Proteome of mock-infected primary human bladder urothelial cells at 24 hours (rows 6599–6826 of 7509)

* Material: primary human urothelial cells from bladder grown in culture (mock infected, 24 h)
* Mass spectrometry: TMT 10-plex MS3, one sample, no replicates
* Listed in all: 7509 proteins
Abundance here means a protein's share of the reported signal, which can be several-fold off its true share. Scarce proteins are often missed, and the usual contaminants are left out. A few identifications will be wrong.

* TRMT11 [Q7Z4G4]	16 ppm
* CPEB4 [Q17RY0]	16 ppm
* LXN [Q9BS40]	16 ppm
* WWP1 [Q9H0M0]	16 ppm
* TTC39A [Q5SRH9]	16 ppm
* CPQ [Q9Y646]	16 ppm
* C14orf119 [Q9NWQ9]	16 ppm
* TFB1M [Q8WVM0]	16 ppm
* TMEM238 [C9JI98]	16 ppm
* ANKRD26 [Q9UPS8]	16 ppm
* PSMG3 [Q9BT73]	16 ppm
* EDRF1 [Q3B7T1]	16 ppm
* PFDN1 [O60925]	16 ppm
* DMAC2L [Q99766]	16 ppm
* ZNF503 [Q96F45]	16 ppm
* GGACT [Q9BVM4]	16 ppm
* FOXJ2 [Q9P0K8]	16 ppm
* TTC5 [Q8N0Z6]	16 ppm
* MRPL43 [Q8N983]	16 ppm
* BRWD1 [Q9NSI6]	16 ppm
* AGAP3 [Q96P47]	16 ppm
* CHCHD5 [Q9BSY4]	16 ppm
* CRTC1 [Q6UUV9]	16 ppm
* KCTD10 [Q9H3F6]	16 ppm
* ZCCHC7 [Q8N3Z6]	16 ppm
* ZNF668 [Q96K58]	16 ppm
* OPHN1 [O60890]	16 ppm
* GTSE1 [Q9NYZ3]	16 ppm
* TMCO6 [Q96DC7]	16 ppm
* TPRG1L [Q5T0D9]	16 ppm
* GSKIP [Q9P0R6]	16 ppm
* TRIM37 [O94972]	16 ppm
* GABPB1 [Q06547]	16 ppm
* R3HDM4 [Q96D70]	16 ppm
* SMG9 [Q9H0W8]	16 ppm
* PLAT [P00750]	16 ppm
* GLRX [P35754]	16 ppm
* PHF23 [Q9BUL5]	16 ppm
* ERCC1 [P07992]	16 ppm
* SPOUT1 [Q5T280]	16 ppm
* SYTL2 [Q9HCH5]	16 ppm
* FKBP7 [Q9Y680]	16 ppm
* PCNX3 [Q9H6A9]	16 ppm
* MYO5C [Q9NQX4]	16 ppm
* POGK [Q9P215]	16 ppm
* GPN2 [Q9H9Y4]	16 ppm
* ITPRIP [Q8IWB1]	16 ppm
* UNC119B [A6NIH7]	16 ppm
* NAPB [Q9H115]	16 ppm
* GSDMC [Q9BYG8]	16 ppm
* RAB29 [O14966]	16 ppm
* SPTLC3 [Q9NUV7]	16 ppm
* SUCO [Q9UBS9]	16 ppm
* TICAM1 [Q8IUC6]	16 ppm
* ATXN7L3B [Q96GX2]	16 ppm
* TRIM44 [Q96DX7]	16 ppm
* SLC14A1 [Q13336]	16 ppm
* PEX6 [Q13608]	16 ppm
* DGUOK [Q16854]	16 ppm
* DEPDC5 [O75140]	16 ppm
* MAGI1 [Q96QZ7]	16 ppm
* TMEM205 [Q6UW68]	16 ppm
* PTPMT1 [Q8WUK0]	16 ppm
* THAP11 [Q96EK4]	15 ppm
* KANSL1 [Q7Z3B3]	15 ppm
* HPCAL1 [P37235]	15 ppm
* MTFR1 [Q15390]	15 ppm
* TMPRSS11E [Q9UL52]	15 ppm
* FBXO2 [Q9UK22]	15 ppm
* WEE1 [P30291]	15 ppm
* UBE2D4 [Q9Y2X8]	15 ppm
* BBS9 [Q3SYG4]	15 ppm
* CCDC8 [Q9H0W5]	15 ppm
* DAD1 [P61803]	15 ppm
* DHX34 [Q14147]	15 ppm
* BCL9 [O00512]	15 ppm
* KATNIP [O60303]	15 ppm
* CCDC149 [Q6ZUS6]	15 ppm
* KIAA0586 [Q9BVV6]	15 ppm
* NR2C2AP [Q86WQ0]	15 ppm
* ZNF131 [P52739]	15 ppm
* ZNF773 [Q6PK81]	15 ppm
* RLIM [Q9NVW2]	15 ppm
* CCDC85C [A6NKD9]	15 ppm
* KIAA2013 [Q8IYS2]	15 ppm
* KLHL20 [Q9Y2M5]	15 ppm
* WDTC1 [Q8N5D0]	15 ppm
* TCEA3 [O75764]	15 ppm
* RAB11FIP2 [Q7L804]	15 ppm
* DIP2C [Q9Y2E4]	15 ppm
* NES [P48681]	15 ppm
* RAB34 [P0DI83]	15 ppm
* DISP1 [Q96F81]	15 ppm
* REEP6 [Q96HR9]	15 ppm
* CHMP6 [I3L4A1]	15 ppm
* DENND1A [Q8TEH3]	15 ppm
* KCTD2 [Q14681]	15 ppm
* BTG3 [Q14201]	15 ppm
* DAPP1 [Q9UN19]	15 ppm
* RNF145 [Q96MT1]	15 ppm
* FBXW9 [Q5XUX1]	15 ppm
* CBX6 [O95503]	15 ppm
* SPA17 [Q15506]	15 ppm
* GPBP1L1 [Q9HC44]	15 ppm
* DVL3 [Q92997]	15 ppm
* KIAA0513 [O60268]	15 ppm
* PCIF1 [Q9H4Z3]	15 ppm
* FBXL19 [Q6PCT2]	15 ppm
* NR2C1 [P13056]	15 ppm
* IER5 [Q5VY09]	15 ppm
* DSN1 [Q9H410]	15 ppm
* ATPAF1 [I3L448]	15 ppm
* MRPS14 [O60783]	15 ppm
* RERE [Q9P2R6]	15 ppm
* PCNX1 [Q96RV3]	15 ppm
* POLD4 [Q9HCU8]	15 ppm
* ASH1L [Q9NR48]	15 ppm
* RAPGEF1 [Q13905]	15 ppm
* MFHAS1 [Q9Y4C4]	15 ppm
* MRPL18 [Q9H0U6]	15 ppm
* NDUFAF3 [Q9BU61]	15 ppm
* WNT7B [A8K0G1]	15 ppm
* MCM10 [Q7L590]	15 ppm
* WIPF1 [O43516]	15 ppm
* PDGFC [Q9NRA1]	15 ppm
* GKAP1 [Q5VSY0]	15 ppm
* HEMK2 [Q9Y5N5]	15 ppm
* ALDH3B1 [P43353]	15 ppm
* SGO2 [Q562F6]	15 ppm
* UBE2T [Q9NPD8]	15 ppm
* KANSL2 [F8VX10]	15 ppm
* HPSE [Q9Y251]	15 ppm
* POLH [Q9Y253]	15 ppm
* ITGA1 [P56199]	15 ppm
* PTP4A1 [Q93096]	15 ppm
* SLC31A1 [O15431]	15 ppm
* COL1A1 [P02452]	15 ppm
* AIF1L [Q9BQI0]	15 ppm
* SPINK7 [P58062]	15 ppm
* FUT8 [Q9BYC5]	15 ppm
* ACSS3 [Q9H6R3]	15 ppm
* FAM117B [Q6P1L5]	15 ppm
* TRIAP1 [O43715]	15 ppm
* RNASEH1 [O60930]	15 ppm
* DTX2 [Q86UW9]	15 ppm
* DNAL4 [O96015]	15 ppm
* THEM4 [Q5T1C6]	15 ppm
* GAS2L1 [Q99501]	15 ppm
* ACYP2 [P14621]	15 ppm
* TNKS [O95271]	15 ppm
* NDUFB3 [O43676]	15 ppm
* SLC36A1 [Q7Z2H8]	15 ppm
* PHYH [O14832]	15 ppm
* IFT25 [Q9Y547]	15 ppm
* OGFRL1 [Q5TC84]	15 ppm
* SLC5A6 [Q9Y289]	15 ppm
* ZNF264 [O43296]	15 ppm
* UBE2A [P49459]	15 ppm
* PRPH [P41219]	15 ppm
* GGCX [P38435]	15 ppm
* EXO1 [Q9UQ84]	15 ppm
* HDGFL3 [Q9Y3E1]	15 ppm
* SPEG [Q15772]	14 ppm
* MGRN1 [K7EPJ5]	14 ppm
* OSTC [Q9NRP0]	14 ppm
* SAMD4A [Q9UPU9]	14 ppm
* ELP6 [Q0PNE2]	14 ppm
* JADE3 [Q92613]	14 ppm
* PCBD2 [Q9H0N5]	14 ppm
* RBM7 [J3KPD3]	14 ppm
* TTC19 [Q6DKK2]	14 ppm
* SUV39H1 [O43463]	14 ppm
* UGT1A9 [O60656]	14 ppm
* ST3GAL4 [Q11206]	14 ppm
* CNNM3 [Q8NE01]	14 ppm
* MITF [O75030]	14 ppm
* ATF7 [P17544]	14 ppm
* RTTN [Q86VV8]	14 ppm
* SLC25A16 [P16260]	14 ppm
* UBE2E1 [P51965]	14 ppm
* USP54 [Q70EL1]	14 ppm
* CEBPD [P49716]	14 ppm
* SLC35B3 [Q9H1N7]	14 ppm
* CCDC174 [Q6PII3]	14 ppm
* METTL9 [Q9H1A3]	14 ppm
* SZRD1 [Q7Z422]	14 ppm
* KCNMA1 [Q12791]	14 ppm
* KANSL3 [Q9P2N6]	14 ppm
* FBXW2 [Q9UKT8]	14 ppm
* WDR76 [Q9H967]	14 ppm
* MSL1 [Q68DK7]	14 ppm
* RWDD3 [Q9Y3V2]	14 ppm
* R3HDM1 [Q15032]	14 ppm
* DPH2 [Q9BQC3]	14 ppm
* PRNP [P04156]	14 ppm
* MAN2B2 [Q9Y2E5]	14 ppm
* NEU1 [Q99519]	14 ppm
* ZNF593 [O00488]	14 ppm
* GEN1 [Q17RS7]	14 ppm
* CDCA3 [Q99618]	14 ppm
* NOSTRIN [Q8IVI9]	14 ppm
* SCG2 [P13521]	14 ppm
* RNF7 [Q9UBF6]	14 ppm
* SDHAF4 [Q5VUM1]	14 ppm
* PET117 [Q6UWS5]	14 ppm
* TUBE1 [Q9UJT0]	14 ppm
* HDHD3 [Q9BSH5]	14 ppm
* LMAN2L [Q9H0V9]	14 ppm
* PTPRU [Q92729]	14 ppm
* KBTBD4 [Q9NVX7]	14 ppm
* SNX29 [Q8TEQ0]	14 ppm
* LPCAT3 [Q6P1A2]	14 ppm
* CCDC82 [Q8N4S0]	14 ppm
* C18orf32 [Q8TCD1]	14 ppm
* CBY1 [Q9Y3M2]	14 ppm
* B3GALT6 [Q96L58]	14 ppm
* CA13 [Q8N1Q1]	14 ppm
* WWC3 [Q9ULE0]	14 ppm
* RABL2A [Q9UBK7]	14 ppm
* ZDHHC2 [Q9UIJ5]	14 ppm
* RPL36AL [Q969Q0]	14 ppm
* SURF1 [Q15526]	14 ppm
* ZFAND5 [O76080]	14 ppm
* DNAL1 [Q4LDG9]	14 ppm
* ERCC5 [P28715]	14 ppm
* TSPAN9 [B5MD23]	14 ppm
* ZNF414 [Q96IQ9]	14 ppm
* SGO1 [Q5FBB7]	14 ppm